## Protein TonB (tonB), Helicobacter pylori [Q9ZJP4]

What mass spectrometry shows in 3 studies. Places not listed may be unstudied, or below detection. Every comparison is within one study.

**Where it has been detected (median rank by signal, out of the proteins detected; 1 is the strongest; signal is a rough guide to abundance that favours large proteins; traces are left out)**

* cultured cells | rank 480 of 1100 (3 studies, 360 to 650)

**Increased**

* shaving supernatant of live Helicobacter pylori strain J99 cells | trypsin shaving vs no trypsin, 10 min, unfixed cells | 400-fold (n=4)
* shaving supernatant of live Helicobacter pylori strain J99 cells | trypsin shaving vs no trypsin, 20 min, unfixed cells | 420-fold (n=4)
* shaving supernatant of live Helicobacter pylori strain J99 cells | trypsin shaving vs no trypsin, 30 min, unfixed cells | 160-fold (n=4)
* shaving supernatant of live Helicobacter pylori strain J99 cells | trypsin shaving vs no trypsin, 10 min, PFA-fixed cells | 180-fold (n=4); this study has 2 more such comparisons